Title: ITR1 Myo-inositol transporter 1 in Saccharomyces cerevisiae [P30605]

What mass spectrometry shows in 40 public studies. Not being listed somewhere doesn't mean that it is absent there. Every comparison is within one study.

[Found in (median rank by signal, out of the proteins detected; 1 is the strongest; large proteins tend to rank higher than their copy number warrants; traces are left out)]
- cultured cells: #1300 of 3700 (28 studies, middle half 730 to 1700)

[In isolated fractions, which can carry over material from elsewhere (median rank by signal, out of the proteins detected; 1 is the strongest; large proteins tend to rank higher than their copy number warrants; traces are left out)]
- cultured cells, 12,000 g pellet: #530 of 3600 (1 study)
- cultured cells, 24,000 g pellet: #540 of 3400 (1 study)
- cultured cells, ER membranes, Rtn1 immunoisolation: #540 of 2300 (1 study)
- cultured cells, vacuolar membrane: #580 of 2600 (1 study)
- cultured cells, carbonate-washed membranes: #620 of 2900 (1 study)
- cultured cells, ER membranes, Elo3 immunoisolation: #560 of 2100 (1 study)
- cultured cells, 6,000 g pellet: #1000 of 4000 (1 study)

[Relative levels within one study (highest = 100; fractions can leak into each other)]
- fractions of cultured cells: ER membranes, Rtn1 immunoisolation 100, carbonate-washed membranes 93, crude membranes 40, whole 20
- fractions of cultured cells: 12,000 g pellet 100, 24,000 g pellet 93, 6,000 g pellet 58, 3,000 g pellet 41, down to 78,000 g pellet 26

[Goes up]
- Saccharomyces cerevisiae cells; 30 min recovery vs YPE growth, wild type: 2.8-fold (n=3)
- Saccharomyces cerevisiae cells; 2 h recovery vs YPE growth, wild type: 2.4-fold (n=3)
- Saccharomyces cerevisiae cells grown on synthetic minimal glucose medium for 24 h; PMR1 deletion vs wild type: 1.4-fold (n=3)
- haploid Saccharomyces cerevisiae cells grown in SCD medium; antimycin A vs no antimycin A, 20 h glucose starvation: 3.5-fold (n=4)
- vacuoles isolated from Saccharomyces cerevisiae cells; vps1 deletion vs wild type: 2.5-fold (n=3)

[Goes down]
- wild-type Saccharomyces cerevisiae cells grown in SCD medium; tunicamycin (4 h) vs untreated: 2.2-fold (n=4)
- wild-type Saccharomyces cerevisiae cells grown in SCD medium; tunicamycin (2 h) vs untreated: 1.7-fold (n=4)
- wild-type Saccharomyces cerevisiae cells grown in SCD medium; tunicamycin (4 h) vs untreated, in rpn4 deletion cells: 1.8-fold (n=4)
- Saccharomyces cerevisiae cells grown in synthetic complete glucose medium; ups1Δ vs wild type: 1.7-fold (n=4)
- Saccharomyces cerevisiae BY4741 yeast cells; spe1 deletion vs wild type, both under 6 h nitrogen starvation: quantified only in wild type (n=4)
- high-speed sedimentation fractions of cross-linked lysate of Saccharomyces cerevisiae cells expressing Myc-tagged Tpk3; heat stress (39 C) vs unstressed, supernatant fraction: 2.1-fold (n=3)
- clarified lysate of Saccharomyces cerevisiae BY4742 cells from log-phase culture; desiccated and rehydrated soluble fraction vs total lysate: 2.9-fold (n=3)
- whole-cell lysates of W303 yeast expressing V5-Pdr3; PSD1 overexpression import stress vs no stress: 1.7-fold (n=3)
- haploid Saccharomyces cerevisiae cells grown in SCD medium; glucose starvation in SC medium for 20 h vs exponential growth in glucose medium: 1.8-fold (n=4)
- haploid Saccharomyces cerevisiae cells grown in SCD medium; prior heat shock vs no heat shock, 1 h glucose starvation: 6.5-fold (n=4)
- haploid Saccharomyces cerevisiae cells grown in SCD medium; prior heat shock vs no heat shock, 20 h glucose starvation: 5.3-fold (n=4)
- haploid Saccharomyces cerevisiae cells grown in SCD medium; prior heat shock vs no heat shock, 1 h glucose starvation with antimycin A: 3.8-fold (n=4)
- haploid Saccharomyces cerevisiae cells grown in SCD medium; prior heat shock vs no heat shock, 20 h glucose starvation with antimycin A: 4.4-fold (n=4)
- mitochondria isolated from Saccharomyces cerevisiae YPH499 cells; 37 °C vs 23 °C in wild type: 1.5-fold (n=4)

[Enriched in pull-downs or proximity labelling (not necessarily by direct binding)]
- FTP affinity purifications from Saccharomyces cerevisiae cells; wild-type uS5-FTP pull-down vs FTP alone: quantified only in uS5 wild type (n=4)

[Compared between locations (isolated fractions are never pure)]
- Saccharomyces cerevisiae cells expressing Elo3 bait grown in SCD complete medium; Elo3-isolated ER membranes vs whole cell lysate: 9.5-fold higher (n=3)
- Saccharomyces cerevisiae cells expressing Rtn1 bait grown in SCD complete medium; Rtn1-isolated ER membranes vs whole cell lysate: 9.2-fold higher (n=3)

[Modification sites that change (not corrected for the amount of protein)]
- S26 phosphorylation (P30605): Saccharomyces cerevisiae cells grown in synthetic dextrose complete medium; rim15 deletion vs wild type, both treated with rapamycin for 1 h: 20-fold higher (n=3)
- S31 phosphorylation (P30605): Saccharomyces cerevisiae cells grown in synthetic dextrose complete medium; rim15 deletion vs wild type, both treated with rapamycin for 1 h: 10-fold higher (n=3)
- S35 phosphorylation (P30605): Saccharomyces cerevisiae wild-type cells grown in synthetic dextrose complete medium; nitrogen starvation vs exponential growth, wild type: 3-fold lower (n=6)
- S35 phosphorylation (P30605): Saccharomyces cerevisiae BY4741 cells; starvation vs exponential growth: 1.6-fold lower (n=2)
- S37 phosphorylation (P30605): Saccharomyces cerevisiae cells grown in synthetic dextrose complete medium; rim15 deletion vs wild type, both treated with rapamycin for 1 h: 25-fold higher (n=3)
- S46 phosphorylation (P30605): Saccharomyces cerevisiae cells grown in synthetic dextrose complete medium; npr1 deletion vs wild type, both treated with rapamycin for 1 h: 7.7-fold lower (n=3)
- S46 phosphorylation (P30605): Saccharomyces cerevisiae cells grown in SD medium; 8 days of starvation vs exponential growth, both untreated: 17-fold lower (n=3)
- S46 phosphorylation (P30605): Saccharomyces cerevisiae cells grown in SD medium; heat shock vs exponential growth, both untreated: 9.4-fold lower (n=3)
- S46 phosphorylation (P30605): Saccharomyces cerevisiae wild-type cells grown in synthetic dextrose complete medium; nitrogen starvation vs exponential growth, wild type: 28-fold higher (n=6)
- S46 phosphorylation (P30605): Saccharomyces cerevisiae BY4741 cells; starvation vs exponential growth: 1.6-fold lower (n=2)
- S55 phosphorylation (P30605): Saccharomyces cerevisiae wild-type cells grown in synthetic dextrose complete medium; nitrogen starvation vs exponential growth, wild type: 1.7-fold higher (n=6)
- S55 phosphorylation (P30605): Saccharomyces cerevisiae BY4741 cells; starvation vs exponential growth: 3.7-fold lower (n=2)
- T43 phosphorylation (P30605): Saccharomyces cerevisiae cells grown in synthetic dextrose complete medium; rim15 deletion vs wild type, both treated with rapamycin for 1 h: 19-fold higher (n=3)
- T43 phosphorylation (P30605): Saccharomyces cerevisiae cells grown in SD medium; heat shock vs exponential growth, both untreated: 4.7-fold lower (n=3)
- T43 phosphorylation (P30605): Saccharomyces cerevisiae BY4741 cells; starvation vs exponential growth: 3.6-fold lower (n=2)